Title: ISY1 – Uncharacterized protein in Gallus gallus

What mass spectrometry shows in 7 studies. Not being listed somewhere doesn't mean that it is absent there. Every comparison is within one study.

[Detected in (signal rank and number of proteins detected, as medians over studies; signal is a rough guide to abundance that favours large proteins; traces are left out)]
- DT40 cells	no. 1600 of 5100 (2 studies, 1300 to 2000)
- bursa of Fabricius (Gallus gallus with Reticuloendotheliosis virus)	no. 2400 of 5600 (1 study)
- midbrain	no. 2900 of 5800 (1 study)
- chondrogenic micromass culture	no. 3000 of 5900 (1 study)
- liver	no. 3100 of 5300 (1 study)

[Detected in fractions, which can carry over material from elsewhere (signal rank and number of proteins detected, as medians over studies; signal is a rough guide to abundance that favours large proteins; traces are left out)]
- DT40 cells, chromatin	no. 840 of 4200 (1 study)

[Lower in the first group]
- chondrogenic micromass cultures from chicken embryonic limb bud chondroprogenitor cells | day 15 vs day 1 of chondrogenic culture | 1.9× (n=3)
- chondrogenic micromass cultures from chicken embryonic limb bud chondroprogenitor cells | day 6 vs day 1 of chondrogenic culture | 3.2× (n=3)

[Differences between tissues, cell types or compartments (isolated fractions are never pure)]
- Gallus gallus embryo cells | migrasomes (collagen) vs cell body | 1.5× lower (n=3)
- Gallus gallus embryo cells | migrasomes (trypsin) vs cell body | 1.8× lower (n=2)